== Ile-Ala-Lys ==

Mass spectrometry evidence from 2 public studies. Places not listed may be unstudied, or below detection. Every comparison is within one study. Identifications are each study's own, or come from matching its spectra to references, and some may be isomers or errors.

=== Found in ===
  jejunum lumen (Homo sapiens) | 1 study
  small intestine lumen (microbial community with Homo sapiens) | 1 study
  stool (microbial community with Homo sapiens) | 1 study